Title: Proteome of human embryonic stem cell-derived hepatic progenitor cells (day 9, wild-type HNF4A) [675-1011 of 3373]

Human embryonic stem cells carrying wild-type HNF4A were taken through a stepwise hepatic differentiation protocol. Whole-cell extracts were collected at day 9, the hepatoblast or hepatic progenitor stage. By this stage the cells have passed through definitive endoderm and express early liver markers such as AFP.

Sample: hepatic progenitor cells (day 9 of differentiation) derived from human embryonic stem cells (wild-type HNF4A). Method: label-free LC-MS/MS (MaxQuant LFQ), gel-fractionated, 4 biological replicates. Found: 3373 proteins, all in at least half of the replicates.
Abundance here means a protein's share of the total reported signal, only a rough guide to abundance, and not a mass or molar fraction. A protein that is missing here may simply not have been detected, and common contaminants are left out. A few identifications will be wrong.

PTPN23 (Tyrosine-protein phosphatase non-receptor type 23): 0.023%; SLC25A1 (Tricarboxylate transport protein, mitochondrial): 0.023%; ATP6V1A (V-type proton ATPase catalytic subunit A): 0.023%; TXNDC17 (Thioredoxin domain-containing protein 17): 0.023%; GLOD4 (Glyoxalase domain-containing protein 4): 0.023%; LMAN2 (Vesicular integral-membrane protein VIP36): 0.023%; SERPINB6 (Serpin B6): 0.023%; ARL6IP5 (PRA1 family protein 3): 0.023%; UGP2 (UTP--glucose-1-phosphate uridylyltransferase): 0.023%; HNRNPAB (Heterogeneous nuclear ribonucleoprotein A/B): 0.023%; RPL10 (Large ribosomal subunit protein uL16): 0.023%; YARS1 (Tyrosine--tRNA ligase, cytoplasmic): 0.023%; EHD1 (EH domain-containing protein 1): 0.023%; GATM (Glycine amidinotransferase, mitochondrial): 0.022%; ANXA1 (Annexin A1): 0.022%.
PGM3 (Phosphoacetylglucosamine mutase): 0.022%; LSM3 (U6 snRNA-associated Sm-like protein LSm3): 0.022%; RIDA (2-iminobutanoate/2-iminopropanoate deaminase): 0.022%; EEF1B2 (Elongation factor 1-beta): 0.022%; AIFM1 (Apoptosis-inducing factor 1, mitochondrial): 0.022%; CCT4 (T-complex protein 1 subunit delta): 0.022%; CNOT1 (CCR4-NOT transcription complex subunit 1): 0.022%; HNRNPL (Heterogeneous nuclear ribonucleoprotein L): 0.022%; HEXA (Beta-hexosaminidase subunit alpha): 0.022%; VCAN (Versican core protein): 0.022%; GNB2 (Guanine nucleotide-binding protein G(I)/G(S)/G(T) subunit beta-2): 0.022%; VARS1 (Valine--tRNA ligase): 0.022%; HTT (Huntingtin): 0.022%; TST (Thiosulfate sulfurtransferase): 0.022%; DDT/DDTL (D-dopachrome decarboxylase): 0.022%.
TUBB3 (Tubulin beta-3 chain): 0.022%; PSMD12 (26S proteasome non-ATPase regulatory subunit 12): 0.022%; XPO5 (Exportin-5): 0.022%; ATP1B1 (Sodium/potassium-transporting ATPase subunit beta-1): 0.022%; COTL1 (Coactosin-like protein): 0.021%; NPM3 (Nucleoplasmin-3): 0.021%; F11R (Junctional adhesion molecule A): 0.021%; PRPF8 (Pre-mRNA-processing-splicing factor 8): 0.021%; SPAG9 (C-Jun-amino-terminal kinase-interacting protein 4): 0.021%; CUBN (Cubilin): 0.021%; ILF3 (Interleukin enhancer-binding factor 3): 0.021%; PHPT1 (14 kDa phosphohistidine phosphatase): 0.021%; STOML2 (Stomatin-like protein 2, mitochondrial): 0.021%; MYO6 (Unconventional myosin-VI): 0.021%; DECR1 (2,4-dienoyl-CoA reductase [(3E)-enoyl-CoA-producing], mitochondrial): 0.021%.
RPL27 (Large ribosomal subunit protein eL27): 0.021%; HCFC1 (Host cell factor 1): 0.021%; IDH2 (Isocitrate dehydrogenase [NADP], mitochondrial): 0.021%; PSAT1 (Phosphoserine aminotransferase): 0.021%; CAPN1 (Calpain-1 catalytic subunit): 0.021%; SEPHS1 (Selenide, water dikinase 1): 0.021%; SRPRB (Signal recognition particle receptor subunit beta): 0.021%; TCP1 (T-complex protein 1 subunit alpha): 0.021%; TNKS1BP1 (182 kDa tankyrase-1-binding protein): 0.021%; MTPN (Myotrophin): 0.021%; PLD3 (5'-3' exonuclease PLD3): 0.021%; HNRNPA0 (Heterogeneous nuclear ribonucleoprotein A0): 0.021%; HMOX1 (Heme oxygenase 1): 0.02%; H3-3A/H3C1/H3-4/… (Histone H3.3): 0.02%; GSR (Glutathione reductase, mitochondrial): 0.02%.
MTCH2 (Mitochondrial carrier homolog 2): 0.02%; SEC11A (Signal peptidase complex catalytic subunit SEC11A): 0.02%; SNAP23 (Synaptosomal-associated protein 23): 0.02%; CYFIP1 (Cytoplasmic FMR1-interacting protein 1): 0.02%; RPL5 (Large ribosomal subunit protein uL18): 0.02%; TARS1 (Threonine--tRNA ligase 1, cytoplasmic): 0.02%; HK1 (Hexokinase-1): 0.02%; IGF2BP1 (Insulin-like growth factor 2 mRNA-binding protein 1): 0.02%; PSME3 (Proteasome activator complex subunit 3): 0.02%; TUBB4A (Tubulin beta-4A chain): 0.02%; FKBP4 (Peptidyl-prolyl cis-trans isomerase FKBP4): 0.02%; USP14 (Ubiquitin carboxyl-terminal hydrolase 14): 0.02%; PFKL (ATP-dependent 6-phosphofructokinase, liver type): 0.02%; ITGB1 (Integrin beta-1): 0.02%; SCARB2 (Lysosome membrane protein 2): 0.02%.
MAN2B1 (Lysosomal alpha-mannosidase): 0.02%; LMAN1 (Protein ERGIC-53): 0.02%; RPS24 (Small ribosomal subunit protein eS24): 0.02%; GPX1 (Glutathione peroxidase 1): 0.02%; INF2 (Inverted formin-2): 0.02%; HINT2 (Adenosine 5'-monophosphoramidase HINT2): 0.02%; EML4 (Echinoderm microtubule-associated protein-like 4): 0.02%; NUDC (Nuclear migration protein nudC): 0.019%; REXO2 (Oligoribonuclease, mitochondrial): 0.019%; DDX1 (ATP-dependent RNA helicase DDX1): 0.019%; PSMC3 (26S proteasome regulatory subunit 6A): 0.019%; NNT (NAD(P) transhydrogenase, mitochondrial): 0.019%; API5 (Apoptosis inhibitor 5): 0.019%; ACOT13 (Acyl-coenzyme A thioesterase 13): 0.019%; SKP1 (S-phase kinase-associated protein 1): 0.019%.
TP53BP1 (TP53-binding protein 1): 0.019%; CHD4 (Chromodomain-helicase-DNA-binding protein 4): 0.019%; ARPC5 (Actin-related protein 2/3 complex subunit 5): 0.019%; USP5 (Ubiquitin carboxyl-terminal hydrolase 5): 0.019%; PMPCA (Mitochondrial-processing peptidase subunit alpha): 0.019%; DNM2 (Dynamin-2): 0.019%; DYNLRB1/DYNLRB2 (Dynein light chain roadblock-type 1): 0.019%; DFFA (DNA fragmentation factor subunit alpha): 0.019%; TBCD (Tubulin-specific chaperone D): 0.019%; SLC25A13 (Electrogenic aspartate/glutamate antiporter SLC25A13, mitochondrial): 0.019%; PPA2 (Inorganic pyrophosphatase 2, mitochondrial): 0.019%; NAMPT (Nicotinamide phosphoribosyltransferase): 0.019%; SEC13 (Protein SEC13 homolog): 0.019%; EEF1E1 (Eukaryotic translation elongation factor 1 epsilon-1): 0.019%; HMGB2 (High mobility group protein B2): 0.019%.
ATP6V0A1 (V-type proton ATPase 116 kDa subunit a 1): 0.019%; G6PD (Glucose-6-phosphate 1-dehydrogenase): 0.019%; TOMM70 (Mitochondrial import receptor subunit TOM70): 0.019%; DNPH1 (5-hydroxymethyl-dUMP N-hydrolase): 0.019%; MARCKS (Myristoylated alanine-rich C-kinase substrate): 0.018%; CCT6A (T-complex protein 1 subunit zeta): 0.018%; ARPC3 (Actin-related protein 2/3 complex subunit 3): 0.018%; ARFGEF1 (Brefeldin A-inhibited guanine nucleotide-exchange protein 1): 0.018%; NAGK (N-acetyl-D-glucosamine kinase): 0.018%; H1-5 (Histone H1.5): 0.018%; COMMD9 (COMM domain-containing protein 9): 0.018%; CRKL (Crk-like protein): 0.018%; NPC1 (NPC intracellular cholesterol transporter 1): 0.018%; ATP5F1D (ATP synthase F(1) complex subunit delta, mitochondrial): 0.018%; REEP5 (Receptor expression-enhancing protein 5): 0.018%.
HSDL2 (Hydroxysteroid dehydrogenase-like protein 2): 0.018%; QARS1 (Glutamine--tRNA ligase): 0.018%; FKBP10 (Peptidyl-prolyl cis-trans isomerase FKBP10): 0.018%; PFKP (ATP-dependent 6-phosphofructokinase, platelet type): 0.018%; RAB4A (Ras-related protein Rab-4A): 0.018%; BUB3 (Mitotic checkpoint protein BUB3): 0.018%; RUVBL1 (RuvB-like 1): 0.018%; GYS1 (Glycogen [starch] synthase, muscle): 0.018%; NUP205 (Nuclear pore complex protein Nup205): 0.018%; DCTN2 (Dynactin subunit 2): 0.018%; NCLN (BOS complex subunit NCLN): 0.018%; MPST (3-mercaptopyruvate sulfurtransferase): 0.018%; ELAVL1 (ELAV-like protein 1): 0.018%; IPO7 (Importin-7): 0.018%; CKAP5 (Cytoskeleton-associated protein 5): 0.018%.
DNM1L (Dynamin-1-like protein): 0.018%; HIBADH (3-hydroxyisobutyrate dehydrogenase, mitochondrial): 0.018%; GLRX3 (Glutaredoxin-3): 0.017%; SGTA (Small glutamine-rich tetratricopeptide repeat-containing protein alpha): 0.017%; OSBP (Oxysterol-binding protein 1): 0.017%; SF3A1 (Splicing factor 3A subunit 1): 0.017%; TMEM33 (Transmembrane protein 33): 0.017%; AHSA1 (Activator of 90 kDa heat shock protein ATPase homolog 1): 0.017%; RUVBL2 (RuvB-like 2): 0.017%; GET3 (ATPase GET3): 0.017%; GAPVD1 (GTPase-activating protein and VPS9 domain-containing protein 1): 0.017%; EIF2S3/EIF2S3B (Eukaryotic translation initiation factor 2 subunit 3): 0.017%; CLPTM1 (Putative lipid scramblase CLPTM1): 0.017%; CCT5 (T-complex protein 1 subunit epsilon): 0.017%; NIT2 (Omega-amidase NIT2): 0.017%.
EIF3B (Eukaryotic translation initiation factor 3 subunit B): 0.017%; GOLGA3 (Golgin subfamily A member 3): 0.017%; SYMPK (Symplekin): 0.017%; ANK3 (Ankyrin-3): 0.017%; BOLA2 (BolA-like protein 2): 0.017%; TMEM109 (Voltage-gated monoatomic cation channel TMEM109): 0.017%; SMARCC1 (SWI/SNF complex subunit SMARCC1): 0.017%; SNRPB/SNRPN (Small nuclear ribonucleoprotein-associated proteins B and B'): 0.017%; GNPDA1 (Glucosamine-6-phosphate deaminase 1): 0.017%; NANS (N-acetylneuraminate-9-phosphate synthase): 0.016%; SRI (Sorcin): 0.016%; RPL15 (Large ribosomal subunit protein eL15): 0.016%; NUDT5 (ADP-sugar pyrophosphatase): 0.016%; GPD2 (Glycerol-3-phosphate dehydrogenase, mitochondrial): 0.016%; RPL8 (Large ribosomal subunit protein uL2): 0.016%.
ELOB (Elongin-B): 0.016%; RPL24 (Large ribosomal subunit protein eL24): 0.016%; PAK2 (Serine/threonine-protein kinase PAK 2): 0.016%; DHX15 (ATP-dependent RNA helicase DHX15): 0.016%; TRAPPC3 (Trafficking protein particle complex subunit 3): 0.016%; EIF4B (Eukaryotic translation initiation factor 4B): 0.016%; SUPT5H (Transcription elongation factor SPT5): 0.016%; SCFD1 (Sec1 family domain-containing protein 1): 0.016%; PREP (Prolyl endopeptidase): 0.016%; DAD1 (Dolichyl-diphosphooligosaccharide--protein glycosyltransferase subunit DAD1): 0.016%; EIF3C/EIF3CL (Eukaryotic translation initiation factor 3 subunit C): 0.016%; SNX6 (Sorting nexin-6): 0.016%; NDRG2 (Protein NDRG2): 0.016%; RDX (Radixin): 0.016%; AKR1D1 (Aldo-keto reductase family 1 member D1): 0.016%.
MARS1 (Methionine--tRNA ligase, cytoplasmic): 0.016%; PDCD5 (Programmed cell death protein 5): 0.016%; EIF3G (Eukaryotic translation initiation factor 3 subunit G): 0.016%; TMED5 (Transmembrane emp24 domain-containing protein 5): 0.016%; PAFAH1B3 (Platelet-activating factor acetylhydrolase IB subunit alpha1): 0.016%; CARM1 (Histone-arginine methyltransferase CARM1): 0.016%; EPB41L2 (Band 4.1-like protein 2): 0.016%; ABHD11 (sn-1-specific diacylglycerol lipase ABHD11): 0.016%; EIF2S1 (Eukaryotic translation initiation factor 2 subunit 1): 0.016%; PDXK (Pyridoxal kinase): 0.016%; CD2AP (CD2-associated protein): 0.016%; MAT2A (S-adenosylmethionine synthase isoform type-2): 0.016%; LSS (Lanosterol synthase): 0.016%; SACM1L (Phosphatidylinositol-3-phosphatase SAC1): 0.016%; VAMP3 (Vesicle-associated membrane protein 3): 0.015%.
ARCN1 (Coatomer subunit delta): 0.015%; NUDT21 (Cleavage and polyadenylation specificity factor subunit 5): 0.015%; PACSIN2 (Protein kinase C and casein kinase substrate in neurons protein 2): 0.015%; NDUFA13 (NADH dehydrogenase [ubiquinone] 1 alpha subcomplex subunit 13): 0.015%; RAB5A (Ras-related protein Rab-5A): 0.015%; SCAMP2 (Secretory carrier-associated membrane protein 2): 0.015%; CTNND1 (Catenin delta-1): 0.015%; MRPL11 (Large ribosomal subunit protein uL11m): 0.015%; DLST (Dihydrolipoyllysine-residue succinyltransferase component of 2-oxoglutarate dehydrogenase complex, mitochondrial): 0.015%; APEH (Acylamino-acid-releasing enzyme): 0.015%; TMSB10 (Thymosin beta-10): 0.015%; RPS27 (Small ribosomal subunit protein eS27): 0.015%; VPS35 (Vacuolar protein sorting-associated protein 35): 0.015%; TM9SF4 (Transmembrane 9 superfamily member 4): 0.015%; NAPA (Alpha-soluble NSF attachment protein): 0.015%.
MTAP (S-methyl-5'-thioadenosine phosphorylase): 0.015%; RBBP7 (Histone-binding protein RBBP7): 0.015%; EIF3K (Eukaryotic translation initiation factor 3 subunit K): 0.015%; BDH2 (Dehydrogenase/reductase SDR family member 6): 0.015%; MRPL21 (Large ribosomal subunit protein bL21m): 0.015%; EIF3L (Eukaryotic translation initiation factor 3 subunit L): 0.015%; CAPZA2 (F-actin-capping protein subunit alpha-2): 0.015%; DBN1 (Drebrin): 0.015%; FKBP1A (Peptidyl-prolyl cis-trans isomerase FKBP1A): 0.015%; LARS1 (Leucine--tRNA ligase, cytoplasmic): 0.015%; TMED2 (Transmembrane emp24 domain-containing protein 2): 0.015%; SH3GLB1 (Endophilin-B1): 0.015%; PPM1H (Protein phosphatase 1H): 0.015%; PPIH (Peptidyl-prolyl cis-trans isomerase H): 0.015%; SART3 (Spliceosome associated factor 3, U4/U6 recycling protein): 0.015%.
UBLCP1 (Ubiquitin-like domain-containing CTD phosphatase 1): 0.015%; ATP6V1E1 (V-type proton ATPase subunit E 1): 0.015%; LIN7C (Protein lin-7 homolog C): 0.015%; RO60 (RNA-binding protein RO60): 0.015%; PGRMC2 (Membrane-associated progesterone receptor component 2): 0.015%; EIF3I (Eukaryotic translation initiation factor 3 subunit I): 0.015%; HARS1 (Histidine--tRNA ligase, cytoplasmic): 0.015%; POLR2H (DNA-directed RNA polymerases I, II, and III subunit RPABC3): 0.015%; ARMT1 (Damage-control phosphatase ARMT1): 0.015%; RTRAF (RNA transcription, translation and transport factor protein): 0.015%; RRAS2 (Ras-related protein R-Ras2): 0.015%; ERH (Enhancer of rudimentary homolog): 0.015%; UPF1 (Regulator of nonsense transcripts 1): 0.015%; MATR3 (Matrin-3): 0.015%; HSPG2 (Basement membrane-specific heparan sulfate proteoglycan core protein): 0.015%.
COPS4 (COP9 signalosome complex subunit 4): 0.015%; SDHA (Succinate dehydrogenase [ubiquinone] flavoprotein subunit, mitochondrial): 0.015%; PA2G4 (Proliferation-associated protein 2G4): 0.015%; PROM1 (Prominin-1): 0.015%; ATP6V1B2 (V-type proton ATPase subunit B, brain isoform): 0.014%; PRRC2C (Protein PRRC2C): 0.014%; AIMP1 (Aminoacyl tRNA synthase complex-interacting multifunctional protein 1): 0.014%; NCSTN (Nicastrin): 0.014%; UBE2I (SUMO-conjugating enzyme UBC9): 0.014%; SEC61B (Protein transport protein Sec61 subunit beta): 0.014%; ISOC1 (Isochorismatase domain-containing protein 1): 0.014%; SPTBN2 (Spectrin beta chain, non-erythrocytic 2): 0.014%; KTN1 (Kinectin): 0.014%; UGT3A1 (UDP-glucuronosyltransferase 3A1): 0.014%; RPL14 (Large ribosomal subunit protein eL14): 0.014%.
UBQLN1 (Ubiquilin-1): 0.014%; ARPC5L (Actin-related protein 2/3 complex subunit 5-like protein): 0.014%; TXNDC12 (Thioredoxin domain-containing protein 12): 0.014%; ABCB6 (ATP-binding cassette sub-family B member 6): 0.014%; CPOX (Oxygen-dependent coproporphyrinogen-III oxidase, mitochondrial): 0.014%; STT3A (Dolichyl-diphosphooligosaccharide--protein glycosyltransferase subunit STT3A): 0.014%; HNRNPF (Heterogeneous nuclear ribonucleoprotein F): 0.014%; RPL26/RPL26L1 (Large ribosomal subunit protein uL24): 0.014%; HADHA (Trifunctional enzyme subunit alpha, mitochondrial): 0.014%; RPL28 (Large ribosomal subunit protein eL28): 0.014%; ATP6V1G1 (V-type proton ATPase subunit G 1): 0.014%; GM2A (Ganglioside GM2 activator): 0.014%; SLC25A11 (Mitochondrial 2-oxoglutarate/malate carrier protein): 0.014%; AFDN (Afadin): 0.014%; RAD50 (DNA repair protein RAD50): 0.014%.
APOO (MICOS complex subunit MIC26): 0.014%; VAPA (Vesicle-associated membrane protein-associated protein A): 0.014%; ACAT1 (Acetyl-CoA acetyltransferase, mitochondrial): 0.014%; RIMOC1 (RAB7A-interacting MON1-CCZ1 complex subunit 1): 0.014%; HNRNPM (Heterogeneous nuclear ribonucleoprotein M): 0.014%; CAPG (Macrophage-capping protein): 0.014%; SUPT6H (Transcription elongation factor SPT6): 0.014%; PRKAR2A (cAMP-dependent protein kinase type II-alpha regulatory subunit): 0.014%; DUSP3 (Dual specificity protein phosphatase 3): 0.014%; SLC25A4 (ADP/ATP translocase 1): 0.014%; MTHFD1 (C-1-tetrahydrofolate synthase, cytoplasmic): 0.014%; GOLM1 (Golgi membrane protein 1): 0.014%; PSMD4 (26S proteasome non-ATPase regulatory subunit 4): 0.014%; NT5C2 (Cytosolic purine 5'-nucleotidase): 0.014%; CTSZ (Cathepsin Z): 0.014%.
GPX4 (Phospholipid hydroperoxide glutathione peroxidase GPX4): 0.014%; NDUFS8 (NADH dehydrogenase [ubiquinone] iron-sulfur protein 8, mitochondrial): 0.014%; FAM162A (Protein FAM162A): 0.013%; IARS2 (Isoleucine--tRNA ligase, mitochondrial): 0.013%; TFG (Protein TFG): 0.013%; C1QBP (Complement component 1 Q subcomponent-binding protein, mitochondrial): 0.013%; SYAP1 (Synapse-associated protein 1): 0.013%; TAX1BP3 (Tax1-binding protein 3): 0.013%; UFC1 (Ubiquitin-fold modifier-conjugating enzyme 1): 0.013%; SEC23IP (SEC23-interacting protein): 0.013%; DHRS7 (Dehydrogenase/reductase SDR family member 7): 0.013%; MYO1B (Unconventional myosin-Ib): 0.013%; FKBP15 (FK506-binding protein 15): 0.013%; HM13 (Signal peptide peptidase): 0.013%; PIN1 (Peptidyl-prolyl cis-trans isomerase NIMA-interacting 1): 0.013%.
CDV3 (Protein CDV3 homolog): 0.013%; HIBCH (3-hydroxyisobutyryl-CoA hydrolase, mitochondrial): 0.013%; PSMB7 (Proteasome subunit beta type-7): 0.013%; SYNCRIP (Heterogeneous nuclear ribonucleoprotein Q): 0.013%; SUGT1 (Protein SGT1 homolog): 0.013%; PICALM (Phosphatidylinositol-binding clathrin assembly protein): 0.013%; NLN (Neurolysin, mitochondrial): 0.013%; GNS (N-acetylglucosamine-6-sulfatase): 0.013%; PGM2 (Phosphopentomutase): 0.013%; WASHC2A (WASH complex subunit 2A): 0.013%; FADS2 (Acyl-CoA 6-desaturase): 0.013%; PXDN (Peroxidasin homolog): 0.013%; PPP1R7 (Protein phosphatase 1 regulatory subunit 7): 0.013%; HSPH1 (Heat shock protein 105 kDa): 0.013%; ELOC (Elongin-C): 0.013%.
HMGB3 (High mobility group protein B3): 0.013%; SF3A3 (Splicing factor 3A subunit 3): 0.013%; ACBD3 (Golgi resident protein GCP60): 0.013%; UBE4A (Ubiquitin conjugation factor E4 A): 0.013%; UBE4B (Ubiquitin conjugation factor E4 B): 0.013%; SNRPF (Small nuclear ribonucleoprotein F): 0.013%; CERS2 (Ceramide synthase 2): 0.013%; RPS23 (Small ribosomal subunit protein uS12): 0.013%; EBP (3-beta-hydroxysteroid-Delta(8),Delta(7)-isomerase): 0.013%; RPL21 (Large ribosomal subunit protein eL21): 0.013%; PITPNB (Phosphatidylinositol transfer protein beta isoform): 0.013%; ABAT (4-aminobutyrate aminotransferase, mitochondrial): 0.013%; RTCB (RNA-splicing ligase RtcB homolog): 0.013%; PPP2R2A (Serine/threonine-protein phosphatase 2A 55 kDa regulatory subunit B alpha isoform): 0.013%; PCNA (Proliferating cell nuclear antigen): 0.013%.
RPL35A (Large ribosomal subunit protein eL33): 0.013%; MRPL13 (Large ribosomal subunit protein uL13m): 0.013%; VIL1 (Villin-1): 0.013%; MICAL1 ([F-actin]-monooxygenase MICAL1): 0.013%; AP3B1 (AP-3 complex subunit beta-1): 0.013%; CARS1 (Cysteine--tRNA ligase, cytoplasmic): 0.013%; SNRPA1 (U2 small nuclear ribonucleoprotein A'): 0.013%.